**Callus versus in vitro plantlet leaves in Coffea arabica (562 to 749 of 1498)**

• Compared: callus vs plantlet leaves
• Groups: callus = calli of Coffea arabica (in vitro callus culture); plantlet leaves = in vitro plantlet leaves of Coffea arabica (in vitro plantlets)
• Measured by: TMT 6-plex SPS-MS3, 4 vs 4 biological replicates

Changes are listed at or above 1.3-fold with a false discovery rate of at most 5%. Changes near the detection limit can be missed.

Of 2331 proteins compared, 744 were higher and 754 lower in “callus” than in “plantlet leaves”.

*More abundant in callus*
id,protein name,matched species,fold,replicates agreeing,q
CDP06414,,,2.2x,4/4,2e-07
CDP15102,Selenium-binding protein 1,,2.2x,4/4,2e-07
CDP18888,Phenylacetaldehyde reductase,,2.2x,4/4,3e-05
CDP10414,,,2.2x,4/4,5e-07
CDO97918,,,2.2x,4/4,0.003
CDO98788,Beta-D-xylosidase 1,,2.2x,4/4,8e-06
CDO99108,"1,2-dihydroxy-3-keto-5-methylthiopentene dioxygenase 2",,2.2x,4/4,5e-07
CDP03213,IAA-amino acid hydrolase ILR1-like 1,,2.2x,4/4,0.0002
CDP10297,Probable aldo-keto reductase 2,,2.1x,4/4,9e-07
CDP18988,"Cytochrome b-c1 complex subunit Rieske-2, mitochondrial",,2.1x,4/4,6e-07
CDO97236,Alpha-L-fucosidase 2,,2.1x,4/4,2e-07
CDO99412,"Dihydroxy-acid dehydratase, chloroplastic",,2.1x,4/4,3e-06
CDP15340,"Pyruvate kinase 2, cytosolic",,2.1x,4/4,7e-07
CDP13669,"Uridine kinase-like protein 1, chloroplastic",,2.1x,4/4,1e-06
CDO98860,Translationally-controlled tumor protein homolog,,2.1x,4/4,3e-06
CDP15935,,,2.1x,4/4,3e-07
CDO98534,,,2.1x,4/4,0.003
CDP13915,Superoxide dismutase,,2.1x,4/4,5e-07
CDO96936,Glycine-rich protein 2,,2.1x,4/4,5e-05
CDP16945,Dirigent protein 2,,2.1x,4/4,0.02
CDP05954,,,2.1x,4/4,2e-05
CDP19302,,,2.1x,4/4,0.006
CDP00611,Alpha-xylosidase 1,,2.1x,4/4,3e-06
PGM1,"Phosphoglucomutase, cytoplasmic",Populus tremula,2.1x,4/4,0.0001
CDP10541,,,2.1x,4/4,8e-06
CDP09064,Expansin-A6,,2x,4/4,0.02
CDP11143,,,2x,4/4,9e-07
CDP06008,EP1-like glycoprotein 2,,2x,4/4,7e-07
CDP13974,,,2x,4/4,9e-07
CDP14965,Anamorsin homolog,,2x,4/4,0.007
CDP06805,,,2x,4/4,0.0008
CDP08400,,,2x,4/4,1e-05
CDP17143,Fructokinase-2,,2x,4/4,7e-05
CDO97830,,,2x,4/4,4e-05
CDP03238,Profilin-1,,2x,4/4,3e-06
CDP11603,,,2x,4/4,5e-06
CDP11240,,,2x,4/4,3e-05
CDO97205,Uncharacterized protein At4g06744,,2x,4/4,3e-06
CDP13375,"Glucose-6-phosphate 1-dehydrogenase, chloroplastic",,2x,4/4,7e-07
CDP07877,,,2x,4/4,1e-06
CDP06010,EP1-like glycoprotein 2,,2x,4/4,2e-06
CDO97223,,,2x,4/4,4e-07
CDO97146,,,2x,4/4,1e-05
CDP05480,"Probable glucan 1,3-alpha-glucosidase",,2x,4/4,2e-05
CDO97792,"Alanine aminotransferase 2, mitochondrial",,2x,4/4,4e-05
CDP08856,Phosphomannomutase,,2x,4/4,1e-06
CDP21817,,,2x,4/4,5e-07
CDP07747,Cathepsin B-like protease 2,,2x,4/4,4e-07
CDP10817,,,2x,4/4,5e-07
CDP09752,Glutathione S-transferase T1,,2x,4/4,5e-07
CDO98335,,,2x,4/4,0.0001
CDO96764,"Histidinol-phosphate aminotransferase, chloroplastic",,1.9x,4/4,3e-06
CDP19334,Cinnamoyl-CoA reductase 1,,1.9x,4/4,3e-05
CDO97866,Phospholipid:diacylglycerol acyltransferase 1,,1.9x,4/4,2e-06
CDP17960,Branched-chain-amino-acid aminotransferase-like protein 2,,1.9x,4/4,6e-05
CDP08884,Probable cinnamyl alcohol dehydrogenase 1,,1.9x,4/4,7e-06
CDP10927,,,1.9x,4/4,7e-07
CDP11723,Secretory carrier-associated membrane protein 4,,1.9x,4/4,1e-06
CDP18357,Indole-3-acetic acid-amido synthetase GH3.17,,1.9x,4/4,8e-05
CDP09136,Neutral ceramidase 1,,1.9x,4/4,0.0001
CDP16161,"Aspartate aminotransferase, cytoplasmic",,1.9x,4/4,1e-05
CDP18733,"Citrate synthase 5, mitochondrial",,1.9x,4/4,2e-06
CDP17360,Serine carboxypeptidase-like 18,,1.9x,4/4,0.02
CDP04140,Caltractin,,1.9x,4/4,1e-06
CDP10535,Probable beta-D-xylosidase 2,,1.9x,4/4,3e-06
CDP01601,Probable mannitol dehydrogenase,,1.9x,4/4,9e-05
CDP17108,Sucrose synthase 2,,1.9x,4/4,5e-07
CDP06849,Beta-xylosidase/alpha-L-arabinofuranosidase 2,,1.9x,4/4,0.0001
CDP05711,Protein disulfide isomerase-like 2-3,,1.9x,4/4,1e-06
CDP01101,,,1.9x,4/4,4e-06
CDP03083,,,1.9x,4/4,9e-07
CDO98831,,,1.9x,4/4,0.001
CDP09742,Serine/threonine-protein kinase BSK7,,1.9x,4/4,5e-05
CDP05193,Tubulin beta-8 chain,,1.9x,4/4,0.0003
CDP18904,Nitrile-specifier protein 5,,1.9x,4/4,1e-06
CDP08933,,,1.9x,4/4,0.002
CDP17111,,,1.9x,4/4,0.0006
CDP02789,Ultraviolet-B receptor UVR8,,1.9x,4/4,0.0002
CAFP,Cell division cycle protein 48 homolog,Capsicum annuum,1.9x,4/4,0.006
CDP13337,REF/SRPP-like protein At1g67360,,1.9x,4/4,1e-05
CDO97159,Probable carboxylesterase 7,,1.9x,4/4,1e-05
PME2,Pectinesterase 2,Arabidopsis thaliana,1.9x,4/4,1e-06
CDP06641,Actin-depolymerizing factor 1,,1.8x,4/4,0.0003
CDP18573,Glucosidase 2 subunit beta,,1.8x,4/4,0.008
CDP01928,,,1.8x,4/4,0.001
CDO98285,Calnexin homolog,,1.8x,4/4,7e-07
CDP10300,Probable aldo-keto reductase 2,,1.8x,4/4,6e-07
CDP03848,"3-ketoacyl CoA thiolase 1, peroxisomal",,1.8x,4/4,0.0007
CDP07294,"1,4-alpha-glucan-branching enzyme 1, chloroplastic/amyloplastic",,1.8x,4/4,6e-07
CDP14134,Zeatin O-glucosyltransferase,,1.8x,4/4,2e-06
CDO97092,"4-hydroxy-3-methylbut-2-enyl diphosphate reductase, chloroplastic",,1.8x,4/4,2e-05
CDP03602,Probable glutathione peroxidase 4,,1.8x,4/4,0.001
CDP11164,Beta-galactosidase 9,,1.8x,4/4,0.03
CDO98947,Probable prolyl 4-hydroxylase 4,,1.8x,4/4,1e-06

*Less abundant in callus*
id,protein name,matched species,fold,replicates agreeing,q
CDO98310,,,3x,4/4,3e-07
CDP05641,"Photosystem I reaction center subunit psaK, chloroplastic",,3x,4/4,4e-06
CDP02689,,,3x,4/4,0.01
GAPA1,"Glyceraldehyde-3-phosphate dehydrogenase GAPA1, chloroplastic",Arabidopsis thaliana,3x,4/4,2e-07
CDP07072,"RuBisCO large subunit-binding protein subunit alpha, chloroplastic",,3x,4/4,3e-07
CDP04772,"Translocase of chloroplast 159, chloroplastic",,3x,4/4,4e-05
CDP13207,Glutamate--glyoxylate aminotransferase 2,,3x,4/4,2e-07
CDO99259,"Plastid-lipid-associated protein 6, chloroplastic",,3x,4/4,2e-07
CDP11674,"Uncharacterized protein At1g32220, chloroplastic",,3x,4/4,1e-05
CDP14545,V-type proton ATPase subunit B2,,2.9x,4/4,5e-05
CDP10617,,,2.9x,4/4,5e-07
psbB,Photosystem II CP47 reaction center protein,Ranunculus macranthus,2.9x,4/4,9e-06
CDP20620,Probable linoleate 9S-lipoxygenase 5,,2.9x,4/4,0.0008
CDO98516,,,2.9x,4/4,4e-06
CDP09776,,,2.9x,4/4,0.0001
CDP06424,,,2.9x,4/4,6e-06
CDP20020,"Rhodanese-like domain-containing protein 9, chloroplastic",,2.9x,4/4,0.0001
CDP05870,"Peptidyl-prolyl cis-trans isomerase CYP37, chloroplastic",,2.9x,4/4,0.0007
CDO97277,,,2.9x,4/4,0.0006
CDP01803,,,2.9x,4/4,1e-06
CDO98268,"Ribulose bisphosphate carboxylase/oxygenase activase, chloroplastic",,2.9x,4/4,2e-06
CDP00161,2-methylene-furan-3-one reductase,,2.9x,4/4,7e-05
CDO97682,,,2.9x,4/4,0.0004
CDP03681,"2-methyl-6-phytyl-1,4-hydroquinone methyltransferase, chloroplastic",,2.9x,4/4,0.001
CDO97766,"D-3-phosphoglycerate dehydrogenase 1, chloroplastic",,2.8x,4/4,2e-06
CDP06601,"Protein TIC 62, chloroplastic",,2.8x,4/4,3e-07
CDP13468,,,2.8x,4/4,0.001
CDP09237,Gamma-interferon-responsive lysosomal thiol protein,,2.8x,4/4,5e-05
CDO98316,,,2.8x,4/4,5e-07
CDP10191,,,2.8x,4/4,0.002
CDP01487,Haloacid dehalogenase-like hydrolase domain-containing protein At4g39970,,2.8x,4/4,4e-06
CDP03297,,,2.8x,4/4,2e-05
CDP05319,,,2.8x,4/4,7e-07
CDP18583,"RuBisCO large subunit-binding protein subunit beta, chloroplastic",,2.8x,4/4,2e-05
CDP06512,,,2.8x,4/4,6e-05
CDP11410,Abscisic stress-ripening protein 1,,2.8x,4/4,2e-06
CDP06648,Probable histone H2B.1,,2.8x,4/4,1e-05
CDP07415,ATP sulfurylase 2,,2.8x,4/4,9e-07
CDP15310,"Carotene epsilon-monooxygenase, chloroplastic",,2.8x,4/4,0.0002
CDP03962,,,2.8x,4/4,0.001
CDO97302,,,2.8x,4/4,9e-05
CDP14430,,,2.7x,4/4,0.0001
CDP14556,Glycerate dehydrogenase,,2.7x,4/4,7e-07
CDP06954,60S acidic ribosomal protein P2B,,2.7x,4/4,0.003
CDP04041,Probable glutathione S-transferase parA,,2.7x,4/4,1e-05
CDO98184,,,2.7x,4/4,4e-05
CDO97336,,,2.7x,4/4,2e-07
CDP09904,"Elongation factor G-1, chloroplastic",,2.7x,4/4,8e-06
CDP07515,,,2.7x,4/4,0.0003
P31082,"Stromal 70 kDa heat shock-related protein, chloroplastic",Cucurbita maxima,2.7x,4/4,8e-05
CDP06142,,,2.7x,4/4,4e-07
CDP10447,Zinc finger BED domain-containing protein RICESLEEPER 4,,2.7x,4/4,3e-05
CDP13378,,,2.7x,4/4,1e-06
CDP07288,Catalase isozyme 3,,2.7x,4/4,9e-07
CDP01431,Epidermis-specific secreted glycoprotein EP1,,2.7x,4/4,9e-07
CDP09730,Alcohol dehydrogenase-like 7,,2.7x,4/4,3e-07
CDP01316,Subtilisin-like protease SBT3,,2.7x,4/4,4e-05
rbcL,Ribulose bisphosphate carboxylase large chain,Carica papaya,2.6x,4/4,0.0006
CDP16490,"Heat shock 70 kDa protein, mitochondrial",,2.6x,4/4,4e-06
CDO97577,"Ferredoxin, chloroplastic",,2.6x,4/4,0.001
CDP05378,ATP-dependent 6-phosphofructokinase 3,,2.6x,4/4,1e-06
CDP15378,"1,4-alpha-glucan-branching enzyme 1, chloroplastic/amyloplastic",,2.6x,4/4,5e-07
CDP21347,,,2.6x,4/4,6e-05
CDP05811,Probable histone H2A.1,,2.6x,4/4,1e-05
CDP07266,,,2.6x,4/4,7e-06
CDO98027,,,2.6x,4/4,7e-05
CDP10202,,,2.6x,4/4,0.007
P05414,Glycolate oxidase,Spinacia oleracea,2.6x,4/4,0.003
CDP01743,,,2.6x,4/4,3e-06
CDO97972,Clavaminate synthase-like protein At3g21360,,2.6x,4/4,2e-06
CDP13781,,,2.6x,4/4,1e-06
CDP10586,"33 kDa ribonucleoprotein, chloroplastic",,2.6x,4/4,2e-05
CDP16793,,,2.6x,4/4,1e-05
CDP10249,"Nucleoid-associated protein At2g24020, chloroplastic",,2.5x,4/4,3e-06
CDP19504,Aspartyl protease family protein At5g10770,,2.5x,4/4,0.0002
rbcL,Ribulose bisphosphate carboxylase large chain,Casuarina equisetifolia,2.5x,4/4,0.002
CDP15435,"Signal recognition particle 54 kDa protein, chloroplastic",,2.5x,4/4,7e-05
CDP06507,,,2.5x,4/4,2e-06
CDP15242,"Protein SUPPRESSOR OF QUENCHING 1, chloroplastic",,2.5x,4/4,0.0001
CDP20730,Protein ASPARTIC PROTEASE IN GUARD CELL 1,,2.5x,4/4,2e-06
CDP10787,Monocopper oxidase-like protein SKS1,,2.5x,4/4,4e-06
CDP00162,"Carbonic anhydrase, chloroplastic",,2.5x,4/4,2e-06
CDP14122,Thioredoxin reductase NTRC,,2.5x,4/4,6e-07
CDP09382,,,2.5x,4/4,0.002
CDP08357,,,2.5x,4/4,0.004
CDP14952,"ATP-dependent Clp protease proteolytic subunit 4, chloroplastic",,2.5x,4/4,8e-05
CDP10970,,,2.5x,4/4,3e-07
rps3,Small ribosomal subunit protein uS3c,Coffea arabica,2.5x,4/4,4e-05
CDP18933,Aldehyde dehydrogenase 1,,2.5x,4/4,4e-07
CDP05125,"Anthocyanidin 5,3-O-glucosyltransferase",,2.5x,4/4,0.002
CDP17956,Subtilisin-like protease SBT3,,2.5x,4/4,0.0003
CDO98365,HMG-Y-related protein A,,2.5x,4/4,0.0008
CDO97093,"Protein TIC 62, chloroplastic",,2.5x,4/4,1e-05
CDP05207,Transmembrane ascorbate ferrireductase 1,,2.5x,4/4,2e-05